**F-box only protein 2 (Fbxo2) in Mus musculus**

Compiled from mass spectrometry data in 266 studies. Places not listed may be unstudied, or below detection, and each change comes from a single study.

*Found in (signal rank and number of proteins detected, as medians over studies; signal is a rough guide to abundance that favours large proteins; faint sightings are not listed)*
- cochlea: rank 21 of 1300 (1 study)
- peripheral nerve: rank 82 of 2900 (1 study)
- astrocytes: rank 240 of 6800 (2 studies, 120 to 350)
- brain interstitial fluid: rank 110 of 510 (1 study)
- suprachiasmatic nucleus: rank 210 of 1500 (1 study)
- midbrain: rank 430 of 5100 (1 study)
- sciatic nerve: rank 470 of 5500 (6 studies, 100 to 840)
- dorsal root ganglion: rank 590 of 7900 (3 studies, 350 to 1200)
- dentate gyrus: rank 470 of 3800 (2 studies, 340 to 600)
- spinal cord: rank 450 of 3300 (5 studies, 170 to 1100)
- cortico-hippocampal neurons: rank 610 of 3800 (1 study)
- cancer-associated fibroblasts: rank 750 of 5500 (1 study)
- brainstem: rank 770 of 5000 (2 studies, 550 to 990)
- hippocampal slice culture: rank 500 of 1800 (1 study)
- cortical cultures: rank 810 of 4200 (1 study)
- cortex: rank 760 of 3400 (4 studies, 540 to 980)
- hippocampus: rank 880 of 4200 (44 studies, middle half 670 to 1400)
- calvarial osteoblasts: rank 940 of 4800 (1 study)
- corpus callosum: rank 1000 of 5100 (2 studies, 990 to 1000)
- ventral mesencephalon: rank 550 of 1500 (1 study)
- hypothalamus: rank 900 of 3900 (9 studies, middle half 840 to 1100)
- hippocampal CA pyramidal cell layer: rank 900 of 3800 (1 study)
- striatum: rank 1100 of 5100 (9 studies, middle half 920 to 1200)
- brain: rank 1100 of 5300 (40 studies, middle half 820 to 1500)
- olfactory bulb: rank 910 of 3600 (3 studies, 820 to 1300)
- GT1-7 cells: rank 930 of 3700 (1 study)
- ventral tegmental area: rank 870 of 3200 (1 study)
- medial forebrain bundle: rank 590 of 1500 (1 study)
- cerebral cortex: rank 1100 of 4800 (14 studies, middle half 870 to 1300)
- cortical astrocytes: rank 1000 of 3900 (2 studies, 130 to 2000)
- frontal cortex: rank 1100 of 4200 (3 studies, 950 to 2100)
- caudate putamen: rank 660 of 1500 (1 study)
- nucleus accumbens: rank 710 of 1700 (4 studies, 620 to 1200)
- Neuro-2a cells: rank 1400 of 6900 (3 studies, 1100 to 4100)
- hippocampal neurons: rank 1500 of 7300 (2 studies, 940 to 2100)
- neural retina: rank 1400 of 6200 (2 studies, 1100 to 1700)
- cerebrospinal fluid: rank 830 of 2100 (2 studies, 750 to 910)
- cerebellum: rank 1200 of 4500 (10 studies, middle half 920 to 1700)
- lung fibroblasts: rank 1600 of 7100 (1 study)
- cortical cultures (Mus musculus with Human alphaherpesvirus 1): rank 1200 of 4100 (1 study)
- thalamus: rank 1400 of 5200 (2 studies, 580 to 2300)
- retina: rank 1200 of 3800 (12 studies, middle half 1100 to 1400)
- pancreatic islets: rank 1700 of 7200 (4 studies, 1200 to 2300)
- hippocampal graft (Homo sapiens with Mus musculus): rank 1900 of 7600 (1 study)
- dentate gyrus granule cell layer: rank 1300 of 3700 (1 study)
- thoracic aorta: rank 1900 of 7900 (1 study)
- mixed forebrain culture: rank 1300 of 3300 (1 study)
- 3T3-L1 adipocytes: rank 1200 of 3000 (1 study)
- forebrain: rank 1600 of 4700 (2 studies, 1000 to 2100)
- prefrontal cortex: rank 1700 of 5600 (4 studies, 1500 to 2900)
- motor cortex: rank 1100 of 2100 (1 study)
- LM3 cells: rank 1900 of 5800 (1 study)
- TtT/GF cells: rank 1200 of 2000 (1 study)
- circle of Willis: rank 1700 of 4000 (1 study)
- Y1 cells: rank 1600 of 3400 (1 study)
- cortical GFP-negative cells: rank 2000 of 4700 (1 study)
- ear dermis: rank 1400 of 2000 (1 study)
- MIN6 cells: rank 2800 of 8300 (1 study)
- medial prefrontal cortex: rank 1600 of 2400 (1 study)
- cortical neurons: rank 2300 of 5100 (2 studies, 930 to 3700)
- gastruloids: rank 2400 of 5000 (1 study)
- forebrain excitatory neurons: rank 2400 of 4700 (1 study)
- stomach: rank 3100 of 7700 (1 study)
- CGR8 cells: rank 2900 of 6000 (1 study)
- embryonic stem cells: rank 2900 of 5500 (12 studies, middle half 2700 to 3100)
- NSC-34 cells: rank 3200 of 6300 (1 study)
- primary neurons: rank 3900 of 9200 (1 study)
- small cell lung cancer cells: rank 3100 of 5700 (1 study)
- B16-F10 cells: rank 3700 of 7400 (1 study)
- cultured hippocampal neurons: rank 2900 of 4400 (1 study)
- lung: rank 4200 of 8500 (2 studies, 4100 to 4200)
- spinal cord stem cell cultures: rank 3200 of 4900 (1 study)
- fibroblasts: rank 3200 of 4800 (1 study)
- testis: rank 3600 of 5900 (3 studies, 3300 to 4000)
- iKras PDAC cells: rank 3400 of 5100 (1 study)
- pluripotent stem cells: rank 4000 of 7000 (1 study)
- microglia: rank 4000 of 7000 (5 studies, 960 to 5900)
- brain endothelial cells: rank 3900 of 6400 (2 studies, 3700 to 4100)
- B16 cells: rank 3600 of 5600 (1 study)
- intestine: rank 4400 of 8000 (1 study)
- spinal cord macrophages: rank 4600 of 8400 (1 study)
- embryonic fibroblasts: rank 4200 of 6900 (7 studies, 2400 to 5600)
- MH22a cells: rank 4100 of 6300 (1 study)
- CD8+ T cells: rank 4800 of 7700 (1 study)
- podocytes: rank 4900 of 7400 (1 study)
- glomeruli: rank 6100 of 9700 (1 study)

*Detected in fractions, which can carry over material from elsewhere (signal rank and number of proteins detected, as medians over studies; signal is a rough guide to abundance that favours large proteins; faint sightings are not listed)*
- astrocytes, culture medium: rank 310 of 3400 (1 study)
- brain, extracellular vesicles: rank 340 of 2100 (3 studies, 240 to 720)
- inferior colliculus, synaptosome-enriched P2 fraction: rank 720 of 4700 (1 study)
- hippocampus, cytosol: rank 1000 of 7800 (1 study)
- striatum, synaptosomes: rank 1100 of 7800 (1 study)
- cerebral cortex, cytosol: rank 1100 of 8200 (1 study)
- hippocampus, synaptic membranes: rank 690 of 2900 (1 study)
- hippocampus, synaptosomes: rank 810 of 3900 (4 studies, 750 to 1200)
- frontal cortex, synaptosomes: rank 760 of 2800 (1 study)
- cortical cultures, culture medium (Mus musculus with Human alphaherpesvirus 1): rank 740 of 2600 (1 study)
- cerebral cortex, synaptosomes: rank 1200 of 6400 (2 studies, 1000 to 1400)
- retina, membranes: rank 990 of 4200 (1 study)
- brain, synaptic vesicles: rank 930 of 3100 (1 study)
- brain microvessels, microvascular fragments: rank 2100 of 9100 (1 study)

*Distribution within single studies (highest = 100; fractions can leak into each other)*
- brain 100, liver 9, kidney 7
- brain 100, kidney 5, subcutaneous white adipose tissue 5, stomach 4, down to lung 2
- sciatic nerve 100, dorsal spinal cord 99, dorsal root ganglion 99, paw skin 4
- tectum 100, hippocampus 78, striatum 63, frontal cortex 59, down to cerebellum 43
- fractions of 4T1 cells: 2800 g pellet 100, large extracellular vesicles 95, small extracellular vesicles 83, motile vesicles 45, down to blebbisomes 26

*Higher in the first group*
- brain of C57BL/6J mice; 4 weeks vs 1 week of age: 5x (n=9)
- activated CD8+ T cells isolated from spleen and lymph nodes of mice; D-alpha-hydroxybutyrate vs control: 8.2x (n=3)
- cultured mouse cells with mutant ZNG1 vs cultured mouse cells with wild-type ZNG1; ZNG1 mutant vs wild type, both with Beng50: 1.6x (n=4)
- quiescent primary lung fibroblasts from mice, grown to confluence in culture; 450 mOsm/l medium vs 350 mOsm/l control, both at 37 °C: 1.3x (n=2)
- cultured primary mouse mast cells; IgE and IL-33 vs untreated: 2.1x (n=4)
- mouse embryonic fibroblast (MEF) cells; osmotic stress (sucrose 450 mosm/L, 24 h) vs control medium, both Bpgm knockdown: quantified only in siBPGM osmotic (n=5)
- sciatic nerve of C57BL/6J mice; 14-week-old vs 4-week-old females: 1.8x (n=3)

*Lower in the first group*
- cochleae of male BALB/c mice vs cochleae of adult male BALB/c mice; neonatal vs normal-hearing adult: 11x (n=3)
- astrocytes cultured from postnatal cerebral cortex of C57BL/6J mice; EGF + bFGF vs bFGF alone (10-day culture): 2.2x (n=4)
- mouse embryonic stem cells (E14TG2a) differentiated towards epiblast-like cells; 48 h of epiblast-like cell induction vs untreated: 1.9x (n=4)
- mouse embryonic stem cells (E14TG2a) differentiated towards epiblast-like cells; 72 h of epiblast-like cell induction vs untreated: 2.5x (n=4)
- 46C mouse embryonic stem cells; 2i + LIF medium vs serum + LIF medium: 2.5x (n=2)
- mouse embryonic stem cell-derived gastruloids; 48 h vs 0 h: 2.4x (n=3)
- mouse embryonic stem cell-derived gastruloids; 72 h vs 0 h: 5.1x (n=3)
- mouse embryonic stem cell-derived gastruloids; 96 h vs 0 h: 6.8x (n=3)
- mouse embryonic stem cell-derived gastruloids; 120 h vs 0 h: quantified only in 0 h (n=3)
- heart tissue of mice; heterozygous Chchd10 mutant knock-in vs wild type: 1.5x (n=4)
- organotypic hippocampal slice cultures from C57BL/6 mouse pups; Sindbis-eGFP vector (72 h) vs PBS injection: 1.8x (n=6)
- mouse MBEC4 brain microvascular endothelial cells; low arginine vs normal arginine medium, both with DMSO: 1.9x (n=3)
- mouse MBEC4 brain microvascular endothelial cells; low arginine vs normal arginine medium, both with GCN2iB: 1.5x (n=3)
- sorted male germ cells from mouse testis; zygotene vs leptotene spermatocytes: quantified only in Leptotene (n=3)
- striatum of mice; R6/2 vs non-carrier, both with astrocyte-targeted ZFP: 2.1x (n=3)
- testes of adult mice; Mov10l1 conditional knockout vs littermate control: 3.9x (n=5)

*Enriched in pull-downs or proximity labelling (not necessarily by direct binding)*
- streptavidin pull-downs from medial forebrain bundle of adult mice with APEX2 expressed in dopaminergic neurons; APEX2 labeling vs APEX2-negative control: quantified only in MFB APEX2 (n=4)
- streptavidin pull-downs from ventral midbrain of adult mice with APEX2 expressed in dopaminergic neurons; APEX2 labeling vs APEX2-negative control: quantified only in VM APEX2 (n=4)

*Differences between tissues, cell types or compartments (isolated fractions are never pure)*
- extracellular vesicles from mouse 4T1 breast cancer cells; MoVes vs small EVs: 1.6x lower (n=3)
- extracellular vesicles from mouse 4T1 breast cancer cells; MoVes vs large EVs: 2.4x lower (n=3)
- Mus musculus brain; pericentric heterochromatin vs whole nuclei, brain: quantified only in brain nuclei (n=3)
- Mus musculus; brain capillary fraction vs whole brain lysate: 2x lower (n=4)
- Mus musculus; isolated brain endothelial cells vs full brain tissue: 11x lower (n=4)
- Mus musculus synaptic membranes; cerebellum vs hippocampus, males: 1.6x lower (n=4)
- Mus musculus; GFP-positive interneurons vs GFP-negative cells, both sham: 3.8x lower (n=6)
- Mus musculus; dentate gyrus granule cells vs CA pyramidal cells: 1.6x lower (n=2)
- Mus musculus; kidney vs brain: 12x lower (n=2)
- Mus musculus; kidney vs brain: 14x lower (n=2)
- Mus musculus; liver vs brain: 7.2x lower (n=2)
- Mus musculus; liver vs brain: 11x lower (n=2)

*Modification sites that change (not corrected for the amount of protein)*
- S141 phosphorylation (Q80UW2): quiescent primary lung fibroblasts from mice, grown to confluence in culture; 450 mOsm/l medium vs 350 mOsm/l control, both at 37 °C: 1.4x higher (n=2)
- S141 phosphorylation (Q80UW2): quiescent primary lung fibroblasts from mice, grown to confluence in culture; 32 °C vs 37 °C, both in 350 mOsm/l medium: 1.4x higher (n=2)